Staphylococcus aureus rpsR (Small ribosomal subunit protein bS18)

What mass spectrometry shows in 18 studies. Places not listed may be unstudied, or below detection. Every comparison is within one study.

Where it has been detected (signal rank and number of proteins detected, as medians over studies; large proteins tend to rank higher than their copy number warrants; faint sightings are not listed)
  cultured cells  #240 of 1400 (15 studies, middle half 150 to 420)

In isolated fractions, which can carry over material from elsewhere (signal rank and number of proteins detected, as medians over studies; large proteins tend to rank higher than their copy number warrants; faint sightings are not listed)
  cultured cells, cytoplasm  #180 of 730 (1 study)

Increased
  Staphylococcus aureus cultures exposed to acidic DMEM; pknB deletion vs wild type: 1.6x (n=4)
  Staphylococcus aureus USA300 JE2 strains grown in Mueller-Hinton broth; monensin-resistant mutant 2 vs susceptible parent strain: 1.4x (n=2)
  Staphylococcus aureus USA300 JE2 strains grown in Mueller-Hinton broth; monensin-resistant mutant 4 vs susceptible parent strain: 1.5x (n=2)

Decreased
  culture supernatant (secretome) of methicillin-resistant Staphylococcus aureus MRSA-1369 grown in chemically defined medium; SS1045B (0.5 uM, 18 h) vs DMSO vehicle: 1.4x (n=3)
  Staphylococcus aureus JE2 (MRSA) cultures grown on agar; growth in milk vs growth on BHI: 3.6x (n=5)